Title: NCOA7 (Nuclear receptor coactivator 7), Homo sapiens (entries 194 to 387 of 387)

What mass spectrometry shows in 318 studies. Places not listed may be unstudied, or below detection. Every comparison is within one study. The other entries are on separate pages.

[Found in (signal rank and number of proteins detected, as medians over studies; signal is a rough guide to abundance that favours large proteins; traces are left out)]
- SNU-C5 cells [no. 4700 of 8000 (1 study)]
- kidney tubular epithelial cells [no. 5100 of 9200 (1 study)]
- MCF10A cells [no. 4600 of 7500 (2 studies, 3900 to 5300)]
- A549-hACE2 cells [no. 4400 of 6700 (1 study)]
- U2OS cells [no. 4400 of 6700 (5 studies, 3200 to 6000)]
- ovarian clear cell carcinoma cells [no. 4200 of 6100 (1 study)]
- Flp-In 293 cells [no. 4700 of 7700 (1 study)]
- HT-29 cells [no. 5300 of 9400 (2 studies, 5000 to 5600)]
- PC-3 cells [no. 5000 of 8300 (2 studies, 4000 to 6000)]
- blood outgrowth endothelial cells [no. 5000 of 8300 (1 study)]
- SW1990 cells [no. 4600 of 7000 (1 study)]
- THP-1 cells [no. 4500 of 6600 (2 studies, 4100 to 4900)]
- HepG2 cells [no. 5200 of 8700 (2 studies, 4600 to 5800)]
- cancer-associated fibroblasts [no. 4400 of 6400 (1 study)]
- JJN-3 cells [no. 5200 of 8400 (1 study)]
- MV4-11 cells [no. 4900 of 7400 (1 study)]
- Merkel cell carcinoma xenograft tumor (Homo sapiens with Mus musculus) [no. 5900 of 11000 (1 study)]
- KYSE-270 cells [no. 5200 of 8300 (1 study)]
- microglia [no. 4900 of 7200 (1 study)]
- OV81.2 cells [no. 4900 of 7200 (1 study)]
- osteoblasts [no. 4900 of 7100 (1 study)]
- A375 cells [no. 5300 of 8100 (3 studies, 4400 to 5500)]
- SW620 cells [no. 5200 of 7900 (1 study)]
- cultured cancer cells [no. 5500 of 8300 (1 study)]
- lentoid bodies [no. 5600 of 8700 (1 study)]
- foreskin fibroblasts [no. 5800 of 9000 (1 study)]
- SK-MEL-2 cells [no. 5500 of 8000 (1 study)]
- IMR-90 cells [no. 5700 of 8500 (1 study)]
- colorectal tumor [no. 6400 of 10000 (1 study)]
- head and neck squamous cell carcinoma tumor [no. 6200 of 9200 (1 study)]
- iPSC-derived macrophages [no. 6200 of 9100 (1 study)]
- T-REx-293 cells [no. 6200 of 8900 (1 study)]

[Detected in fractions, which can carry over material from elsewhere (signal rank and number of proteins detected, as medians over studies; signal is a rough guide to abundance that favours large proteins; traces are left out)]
- fibroblasts, cytosol (Homo sapiens with Murine respirovirus) [no. 1000 of 5900 (1 study)]
- hippocampus, lysis buffer extract [no. 980 of 4300 (1 study)]
- fibroblasts, cytosol [no. 1300 of 6100 (1 study)]
- angular gyrus, sarkosyl-insoluble fraction [no. 1800 of 7500 (1 study)]

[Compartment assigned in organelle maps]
- cytosol (UniProt gives nucleus) [NCI-H2009 cells, HEK293 cells, SGBS preadipocytes, iNeurons, A549 cells]
- cytosol, including cytoskeleton (UniProt gives nucleus) [HCC827 cells, MCF7 cells, NCI-H322 cells]

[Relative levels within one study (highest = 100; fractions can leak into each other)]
- autonomic ganglia cancer cell lines 100, haematopoietic and lymphoid cancer cell lines 84, urinary tract cancer cells 71, skin cancer cell lines 70, down to soft tissue cancer cell lines 30
- HCC1937 cells 100, HCC70 cells 100, HCC1954 cells 99, BT-549 cells 82, down to SK-BR-3 cells 41
- SUM149PT cells 100, BT-20 cells 99, HCC1143 cells 92, HCC38 cells 86, down to T47D cells 36
- MDA-MB-468 cells 100, BT-549 cells 73, HCC1937 cells 70, MDA-MB-231 cells 65, down to SUM185PE cells 33
- PEER cells 100, MN-60 cells 88, NALL-1 cells 88, COG-LL-394h cells 88, down to 697 cells 31
- SK-N-AS cells 100, CAL-33 cells 64, Jurkat cells 32, HEK293T cells 21
- SNU-387 cells 100, PLC/PRF/5 cells 44, PH5CH hepatocytes 42, Huh7 cells 31, down to SNU-182 cells 3
- SNU-387 cells 100, PLC/PRF/5 cells 44, PH5CH cells 43, Huh7 cells 32, down to SNU-182 cells 3

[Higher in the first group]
- PR8 wild-type influenza A virus infection vs mock [human A549 cells]: 2.1x (n=6)
- NS1 G184R vs NS1 G184 virus (F103/M106 background) [human A549 cells]: 1.9x (n=6)
- NS1 G184R vs NS1 G184 virus (dsRNA-binding mutant, F103/M106 background) [human A549 cells]: 1.6x (n=6)
- influenza A virus infection (18 h) vs mock [human A549 cells]: 1.8x (n=3)
- IFN-beta deltaS13 10x vs mock [human A549 lung epithelial cells carrying an ISG15-promoter Renilla reporter (AIR cells)]: 1.7x (n=3)
- nsp15 H235A EndoU mutant vs wild-type SARS-CoV-2 (72 h) [human stem cell-derived lung alveolar type II epithelial cells]: 3x (n=3)
- nsp15 K290A EndoU mutant vs wild-type SARS-CoV-2 (72 h) [human stem cell-derived lung alveolar type II epithelial cells]: 2.8x (n=3)
- interferon gamma (600 ng/ml, 48 h) vs DMSO vehicle control [colorectal cancer patient-derived organoid cells expanded in culture]: 2.4x (n=3)
- chronic heat stress 39 °C for 4 days vs 37 °C, Hsp90α knockout [human HEK293T cells]: 1.8x (n=3)
- PHD2 and GSTP1 double knockout vs control [human HT29 colorectal cancer cells]: 1.7x (n=3)
- replicative senescent vs proliferative, both ATP-supplemented [NP-40-insoluble fraction of human IMR90 lung fibroblasts]: 1.8x (n=4)
- serum starvation (0.01% FBS, 1 day) vs complete medium [proliferative early-passage human IMR90 lung fibroblasts]: 2.6x (n=3)
- Ngn2-induced neurons (18 days) vs hiPSCs [human hiPSC-derived Ngn2-induced neurons vs human hiPSCs]: 5.6x (n=2)
- day 8 vs day 0 of neuronal differentiation [H9 human embryonic stem cells differentiating into induced neurons by NGN2 induction]: 1.4x (n=2)
- day 10 vs day 0 of neuronal differentiation [H9 human embryonic stem cells differentiating into induced neurons by NGN2 induction]: 1.4x (n=2)
- day 12 vs day 0 of neuronal differentiation [H9 human embryonic stem cells differentiating into induced neurons by NGN2 induction]: 1.5x (n=2)
- day 7 of neuronal induction vs undifferentiated iPSCs [human iPSC-derived cells carrying doxycycline-inducible NGN2, cultured feeder-free]: 4.9x (n=3)
- day 14 of neuronal induction vs undifferentiated iPSCs [human iPSC-derived cells carrying doxycycline-inducible NGN2, cultured feeder-free]: 6.9x (n=3)
- iPSC 201B7 vs parental dermal fibroblasts [human induced pluripotent stem cells 201B7 vs human dermal fibroblasts HDF1388 in culture]: 1.6x (n=3)
- day 60 vs day 5 of maturation, cTnC D65A mutant [human iPSC-derived cardiomyocytes]: 8.7x (n=3)
- day 17 of differentiation vs day 0 [human induced pluripotent stem cells differentiated into keratinocytes in culture]: 2.6x (n=5)
- day 10 of neuronal differentiation vs undifferentiated iPSCs [human KOLF2.1J iPSCs differentiated into neurons in culture]: 2.8x (n=5)
- day 14 of neuronal differentiation vs undifferentiated iPSCs [human KOLF2.1J iPSCs differentiated into neurons in culture]: 3.6x (n=5)
- day 21 of neuronal differentiation vs undifferentiated iPSCs [human KOLF2.1J iPSCs differentiated into neurons in culture]: 4.5x (n=5)
- day 28 of neuronal differentiation vs undifferentiated iPSCs [human KOLF2.1J iPSCs differentiated into neurons in culture]: 5.9x (n=5)
- CTL019 CAR-T cells (3 days) vs no CAR-T cells, non-targeting control [human JeKo-1 mantle cell lymphoma cells with CRISPR activation]: 1.9x (n=3)
- PUM2 siRNA vs non-targeting siRNA [human KGN granulosa tumor cells]: 1.7x (n=3)
- compound T (48 h) vs DMSO [human LNCaP cells]: 2.2x (n=3)
- doxycycline-induced EWSR1-FLI1 knockdown vs untreated [human MHH-ES-1 Ewing sarcoma cells with doxycycline-inducible EWSR1-FLI1 shRNA]: 4.4x (n=3)
- IFN-γ (48 h) vs no IFN-γ, both with negative control siRNA [human NCI-H1944 lung adenocarcinoma cells]: 1.3x (n=3)
- IFN-γ (48 h) vs no IFN-γ, both with PTP4A1 siRNA [human NCI-H1944 lung adenocarcinoma cells]: 1.3x (n=3)
- 5 uM brequinar (7 days) vs DMSO [human PaTu-8902 pancreatic cancer cells]: 1.9x (n=3)
- miR-143 mimic vs scrambled control miRNA [primary human retinal endothelial cells]: 1.7x (n=4)
- 10 µM TBBPA vs DMSO (8 days) [in vitro differentiated human SGBS adipocytes]: 2.8x (n=4)
- 10 µM TCBPA vs DMSO (8 days) [in vitro differentiated human SGBS adipocytes]: 1.9x (n=4)
- retinoic acid (7 days) vs vehicle [human SH-SY5Y neuroblastoma cells]: quantified only in RA 7 d (n=3)
- differentiated vs undifferentiated, wild type [human SH-SY5Y neuroblastoma cells]: 2.2x (n=3)
- FT671 vs DMSO, undifferentiated [human SH-SY5Y neuroblastoma cells]: 2.4x (n=3)
- retinoic acid in 10% FBS for 6 days vs undifferentiated [human SH-SY5Y neuroblastoma cells]: 3.8x (n=3)
- retinoic acid then retinoic acid plus TPA in 10% FBS for 6 days vs undifferentiated [human SH-SY5Y neuroblastoma cells]: 4x (n=3)
- retinoic acid in 3% FBS for 6 days vs undifferentiated [human SH-SY5Y neuroblastoma cells]: 4.5x (n=3)
- retinoic acid then retinoic acid plus TPA in 3% FBS for 6 days vs undifferentiated [human SH-SY5Y neuroblastoma cells]: 3x (n=3)
- differentiation for 10 days vs undifferentiated, wild type [human SH-SY5Y neuroblastoma cells]: 2.2x (n=3)
- 500 nM decitabine vs untreated [human SKOV3-IP1 ovarian cancer cells]: 8.8x (n=3)
- LPS (100 ng/ml, 8 h) vs unstimulated [PMA-differentiated human THP-1 cells expressing dCas9-KRAB (CRISPRi)]: 2.3x (n=6)
- heat-inactivated MVA (12 h) vs mock-infected (12 h) [PMA-differentiated human THP-1 macrophages]: 1.5x (n=2)
- 100 mM ethanol for 48 h vs untreated [human VL-17A cells (HepG2 derivative overexpressing alcohol dehydrogenase and CYP2E1)]: 2.7x (n=5)

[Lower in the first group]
- CR-1-31-B (10 nM, 36 h) vs DMSO [human A375 melanoma cells]: 2x (n=4)
- triple-negative breast tumor vs matched adjacent non-tumor tissue [surgically resected breast tissue from patients with triple-negative breast cancer]: 1.9x (n=9)
- PCM554 vs control [human colon cancer epithelial cells in culture]: 1.6x (n=3)
- cerebral amyloid angiopathy vs non-demented controls (Braak 0-3) [frontal cortex tissue homogenates from human donors]: 1.5x (n=5)
- MG132 vs DMSO in cysteine-free medium [human HEK293T cells]: 1.9x (n=4)
- CD44 siRNA knockdown vs control [human Hs578T breast cancer cells]: 1.4x (n=3)
- day 4 vs day 0 of neuronal differentiation [H9 human embryonic stem cells differentiating into induced neurons by NGN2 induction]: 1.3x (n=2)
- HSV-1 (MOI 1, 5 days) vs mock infection [human iPSC-derived (KOLF2.1J) neurons differentiated for 21 days]: 1.6x (n=3)
- LNCaP prostate cancer cells vs benign RWPE-1 cells, both in MEM [human LNCaP prostate cancer cells vs human RWPE-1 benign prostate epithelial cells]: 2.5x (n=3)
- CD44 siRNA knockdown vs control [human MDA-MB-231 breast cancer cells]: 1.3x (n=3)
- day 8 vs day 0 of neuronal induction, 2D culture [human ReNcell neural stem cells differentiated into neurons]: 1.7x (n=2)
- day 8 vs day 0 of neuronal induction, 3D culture [human ReNcell neural stem cells differentiated into neurons]: 1.8x (n=2)
- day 18 vs day 0 of neuronal induction, 3D culture [human ReNcell neural stem cells differentiated into neurons]: 1.7x (n=2)
- heterozygous USP7 knockout vs wild type, differentiated [human SH-SY5Y neuroblastoma cells]: 1.8x (n=3)
- DON plus prostratin vs untreated [human U937 promonocytic cells]: 1.3x (n=3)
- TBXT-inhibiting DARPin D4 vs control DARPin E3_5, both with IGFBP3 knockout [human UM-Chor1 chordoma cells expressing Cas9]: 1.7x (n=3)
- TA shRNA knockdown vs no knockdown, both with doxycycline for 9 days [human WaGa Merkel cell carcinoma cells]: 1.7x (n=3)

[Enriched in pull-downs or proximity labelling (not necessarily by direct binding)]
- KRAS G12C PhastID pull-down vs no-bait control [PhastID proximity-labeling streptavidin pull-downs from human A549 cells]: 10x (n=3)
- KRAS G12D PhastID pull-down vs no-bait control [PhastID proximity-labeling streptavidin pull-downs from human A549 cells]: 5x (n=3)
- KRAS G12V PhastID pull-down vs no-bait control [PhastID proximity-labeling streptavidin pull-downs from human A549 cells]: 2.5x (n=3)
- Sid bait pull-down vs resin without bait, monensin-treated cells [Sid-bait resin pull-downs from human cultured cells]: quantified only in monensin, Sid (n=3)
- DOR-APEX2 pull-down vs cytoplasmic GFP-APEX2 pull-down, both with non-targeting siRNA [streptavidin pull-downs of APEX2-biotinylated proteins from human HEK293 Flp-In cells]: 2.2x (n=3)
- HDAC1-BirA* pull-down vs BirA*-NLS [streptavidin pull-downs from human HEK293T cells transiently expressing BirA* fusion proteins]: 2.8x (n=3)
- FLAG-GABARAPL1 pull-down vs control [anti-FLAG pull-downs from human HEK293T cells]: quantified only in GABARAPL1 WT (n=2)
- 3xFLAG-NCOA7-AS pull-down vs control pull-down [anti-FLAG pull-downs from human U87-MG glioblastoma cells stably expressing NCOA7-AS constructs]: 620x (n=3)

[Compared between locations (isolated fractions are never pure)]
- primary adipocytes vs stromal vascular fraction [Homo sapiens]: 1.5x higher (n=7)
- density fraction 7 (mitochondria-enriched EVs) vs fraction 4 (endo-lysosomal-enriched EVs) [extracellular vesicles isolated by density gradient from postmortem brain tissue of individuals with Alzheimer's disease]: 1.6x lower (n=8)
- density fraction 8 vs fraction 1 [extracellular vesicles isolated by density gradient from postmortem brain tissue of individuals with Alzheimer's disease]: 2.9x lower (n=5)
- nucleus vs cytosol, resting cells [Homo sapiens CD4+ T cells]: 2.7x lower (n=3)
- membrane/organelle fraction vs cytosol, resting cells [Homo sapiens CD4+ T cells]: 1.4x lower (n=3)
- isolated cerebral vessels vs bulk cortical tissue [cortical brain tissue of healthy adult humans]: 6.2x lower (n=4)
- immortalized HCMEC/D3 cells vs primary HBMVEC [Homo sapiens]: 1.6x lower (n=3)
- whole adipose tissue vs stromal vascular fraction [Homo sapiens]: 1.5x higher (n=7)

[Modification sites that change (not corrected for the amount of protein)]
- K519 acetylation (Q8NI08): HDAC3 knockout with catalytically inactive HDAC3 vs wild type [human HAP1 cells]: 1.4x lower (n=3)
- S162 phosphorylation (Q8NI08): 10% serum (10 min) vs untreated [human DLD-1 cells]: 11x lower (n=4)
- S173 phosphorylation (Q8NI08): 30 min anti-IgM stimulation vs unstimulated, both with DMSO solvent [human BL-2 Burkitt lymphoma cells]: 1.5x lower (n=2)
- S173 phosphorylation (Q8NI08): 10% serum (10 min) vs untreated [human cardiac myocytes (HCM) in culture]: 17x higher (n=4)
- S179 phosphorylation (Q8NI08): CT45 siRNA vs control siRNA, untreated [human 59M ovarian cancer cells]: 2x lower (n=4)
- S179 phosphorylation (Q8NI08): 30 min anti-IgM stimulation vs unstimulated, both with DMSO solvent [human BL-2 Burkitt lymphoma cells]: 1.3x lower (n=2)
- S179 phosphorylation (Q8NI08): 10% serum (10 min) vs untreated [human MIA PaCa-2 cells]: 3.2x lower (n=4)
- S179 phosphorylation (Q8NI08): cisplatin for 24 h vs untreated, V5 control cells [human OVCAR5 ovarian cancer cells]: 2x higher (n=4)
- S183 phosphorylation (Q8NI08): 30 min anti-IgM stimulation vs unstimulated, both with DMSO solvent [human BL-2 Burkitt lymphoma cells]: 1.4x lower (n=2)
- S183 phosphorylation (Q8NI08): cisplatin for 24 h vs untreated, V5-CT45 cells [human OVCAR5 ovarian cancer cells]: 3.6x higher (n=4)
- S208 phosphorylation (Q8NI08): CRP-XL (10 µg/ml, 5 min) vs resting [washed blood platelets from healthy adult volunteers]: 3.2x higher (n=5)
- S208 phosphorylation (Q8NI08): 10% serum (10 min) vs untreated [human DLD-1 cells]: 10x higher (n=4)
- S208 phosphorylation (Q8NI08): Salmonella infection (30 min) vs uninfected [human HCT116 cells]: 1.8x higher (n=3)
- S208 phosphorylation (Q8NI08): 10% serum (10 min) vs untreated [human ML-1 cells]: 1.7x higher (n=4)
- S208 phosphorylation (Q8NI08): cisplatin for 24 h vs untreated, V5 control cells [human OVCAR5 ovarian cancer cells]: 1.7x higher (n=4)
- S208 phosphorylation (Q8NI08): cisplatin for 24 h vs untreated, V5-CT45 cells [human OVCAR5 ovarian cancer cells]: 1.9x higher (n=4)
- S208 phosphorylation (Q8NI08): okadaic acid vs untreated [human retinal pigment epithelial cells]: 1.3x lower (n=3)
- S208 phosphorylation (Q8NI08): additional 10% serum (10 min) vs untreated [human SU-DHL-4 cells]: 1.7x higher (n=4)
- S209 phosphorylation (Q8NI08): CT45 siRNA vs control siRNA, untreated [human 59M ovarian cancer cells]: 1.9x lower (n=4)
- S209 phosphorylation (Q8NI08): CT45 siRNA vs control siRNA, carboplatin [human 59M ovarian cancer cells]: 1.6x lower (n=4)
- S209 phosphorylation (Q8NI08): cisplatin for 24 h vs untreated, V5 control cells [human OVCAR5 ovarian cancer cells]: 1.7x higher (n=4)
- S211 phosphorylation (Q8NI08): CT45 siRNA vs control siRNA, carboplatin [human 59M ovarian cancer cells]: 1.7x lower (n=4)
- S211 phosphorylation (Q8NI08): 30 min anti-IgM stimulation vs unstimulated, both with DMSO solvent [human BL-2 Burkitt lymphoma cells]: 1.4x lower (n=2)
- S211 phosphorylation (Q8NI08): Salmonella infection (30 min) vs uninfected [human HCT116 cells]: 1.8x higher (n=3)
- S211 phosphorylation (Q8NI08): cisplatin for 24 h vs untreated, V5 control cells [human OVCAR5 ovarian cancer cells]: 1.8x higher (n=4)
- S211 phosphorylation (Q8NI08): cisplatin for 24 h vs untreated, V5-CT45 cells [human OVCAR5 ovarian cancer cells]: 1.8x higher (n=4)
- S211 phosphorylation (Q8NI08): USP7 inhibitor (2 h) vs untreated [human retinal pigment epithelial cells]: 1.3x lower (n=3)
- S211 phosphorylation (Q8NI08): USP7 inhibitor (4 h) vs untreated [human retinal pigment epithelial cells]: 2x lower (n=2)
- S211 phosphorylation (Q8NI08): okadaic acid vs untreated [human retinal pigment epithelial cells]: 2.2x lower (n=3)
- S211 phosphorylation (Q8NI08): DYRK1A(WT)-SFB overexpression vs parental [human RPE-1 retinal pigment epithelial cells]: 1.4x higher (n=4)
- S211 phosphorylation (Q8NI08): kinase-dead DYRK1A(K188R)-SFB vs wild-type DYRK1A-SFB overexpression [human RPE-1 retinal pigment epithelial cells]: 1.8x lower (n=4)
- S211 phosphorylation (Q8NI08): 2 µM rosiglitazone vs solvent control [differentiated human SGBS adipocytes at day 12]: 2x lower (n=4)
- S211 phosphorylation (Q8NI08): 8 days vs 0 min of differentiation [human pluripotent stem cells differentiating into cerebral organoids]: 1.4x higher (n=4)
- S211 phosphorylation (Q8NI08): LB-100 (4 µM, 12 h) vs untreated [human SW-480 colorectal adenocarcinoma cells]: 1.6x lower (n=4)
- S384 phosphorylation (Q8NI08): CT45 siRNA vs control siRNA, untreated [human 59M ovarian cancer cells]: 3.7x lower (n=4)
- S384 phosphorylation (Q8NI08): 30 min anti-IgM stimulation vs unstimulated, both with DMSO solvent [human BL-2 Burkitt lymphoma cells]: 2.1x lower (n=2)
- S384 phosphorylation (Q8NI08): SCF (8 min) vs untreated [human skin-derived mast cells cultured from skin]: 1.9x lower (n=3)
- S384 phosphorylation (Q8NI08): SCF (8 min) vs untreated [human skin-derived mast cells cultured from foreskin tissue]: 1.9x lower (n=3)
- S384 phosphorylation (Q8NI08): 4 days vs 0 min of differentiation [human pluripotent stem cells differentiating into cerebral organoids]: 1.7x lower (n=4)
- S384 phosphorylation (Q8NI08): 8 days vs 0 min of differentiation [human pluripotent stem cells differentiating into cerebral organoids]: 1.4x lower (n=4)
- S384 phosphorylation (Q8NI08): LB-100 (4 µM, 12 h) vs untreated [human SW-480 colorectal adenocarcinoma cells]: 1.7x higher (n=4)
- S441 phosphorylation (Q8NI08): VEGFA (5 min) vs untreated [human coronary artery endothelial cells in culture]: quantified only in VEGFA 5 min (n=4)
- S441 phosphorylation (Q8NI08): 10% serum (10 min) vs untreated [human DLD-1 cells]: 4.4x higher (n=4)
- S441 phosphorylation (Q8NI08): 10% serum (10 min) vs untreated [human HaCaT cells]: 4.4x higher (n=4)
- S441 phosphorylation (Q8NI08): vvDD-IL2 vaccinia virus infection vs mock [human PANC-1 pancreatic carcinoma cells]: 2.8x higher (n=4)
- S500 phosphorylation (Q8NI08): cisplatin for 24 h vs untreated, V5-CT45 cells [human OVCAR5 ovarian cancer cells]: quantified only in CT45 cisplatin 24h (n=4)
- S502 phosphorylation (Q8NI08): cisplatin for 24 h vs untreated, V5-CT45 cells [human OVCAR5 ovarian cancer cells]: quantified only in CT45 cisplatin 24h (n=4)
- S502 phosphorylation (Q8NI08): USP7 inhibitor (4 h) vs untreated [human retinal pigment epithelial cells]: 1.4x lower (n=2)
- S502 phosphorylation (Q8NI08): okadaic acid vs untreated [human retinal pigment epithelial cells]: 1.6x lower (n=3)
- S502 phosphorylation (Q8NI08): 2 µM rosiglitazone vs solvent control [differentiated human SGBS adipocytes at day 12]: 2.4x lower (n=4)
- S502 phosphorylation (Q8NI08): differentiated adipocytes (solvent) vs preadipocytes [differentiated human SGBS adipocytes at day 12 vs human SGBS preadipocytes]: 2.4x higher (n=4)
- S596 phosphorylation (Q8NI08): 10% serum (10 min) vs untreated [human cardiac myocytes (HCM) in culture]: 48x higher (n=4)
- S596 phosphorylation (Q8NI08): 10% serum (10 min) vs untreated [human HaCaT cells]: 13x higher (n=4)
- S89 phosphorylation (Q8NI08): 30 min anti-IgM stimulation vs unstimulated, both with DMSO solvent [human BL-2 Burkitt lymphoma cells]: 2.1x lower (n=2)
- S89 phosphorylation (Q8NI08): CRP-XL (10 µg/ml, 5 min) vs resting [washed blood platelets from healthy adult volunteers]: 1.6x higher (n=5)
- S89 phosphorylation (Q8NI08): USP7 inhibitor (4 h) vs untreated [human retinal pigment epithelial cells]: 1.5x higher (n=2)
- S89 phosphorylation (Q8NI08): okadaic acid vs untreated [human retinal pigment epithelial cells]: 1.4x higher (n=3)
- S89 phosphorylation (Q8NI08): DYRK1B-SFB overexpression (doxycycline, 36 h) vs DYRK1B control line [human RPE1 epithelial cells]: 2.3x higher (n=2)
- S89 phosphorylation (Q8NI08): 2 µM rosiglitazone vs solvent control [differentiated human SGBS adipocytes at day 12]: quantified only in rosiglitazone (n=4)
- T134 phosphorylation (Q8NI08): vvDD-IL2 vaccinia virus infection vs mock [human PANC-1 pancreatic carcinoma cells]: 2.3x lower (n=4)
- T134 phosphorylation (Q8NI08): LB-100 (4 µM, 12 h) vs untreated [human SW-480 colorectal adenocarcinoma cells]: 2.1x higher (n=4)
- T210 phosphorylation (Q8NI08): cisplatin for 24 h vs untreated, V5-CT45 cells [human OVCAR5 ovarian cancer cells]: 4.6x higher (n=4)
- T358 phosphorylation (Q8NI08): CT45 siRNA vs control siRNA, carboplatin [human 59M ovarian cancer cells]: 2.3x lower (n=4)
- T358 phosphorylation (Q8NI08): 30 min anti-IgM stimulation vs unstimulated, both with DMSO solvent [human BL-2 Burkitt lymphoma cells]: 2x lower (n=2)
- T358 phosphorylation (Q8NI08): cisplatin for 24 h vs untreated, V5-CT45 cells [human OVCAR5 ovarian cancer cells]: 1.5x higher (n=4)
- T358 phosphorylation (Q8NI08): 8 days vs 0 min of differentiation [human pluripotent stem cells differentiating into cerebral organoids]: 1.6x lower (n=4)
- T358 phosphorylation (Q8NI08): LB-100 (4 µM, 12 h) vs untreated [human SW-480 colorectal adenocarcinoma cells]: 2.9x higher (n=4)
- T435 and/or S441 phosphorylation (Q8NI08): 2 µM rosiglitazone vs solvent control [differentiated human SGBS adipocytes at day 12]: 2.3x lower (n=4)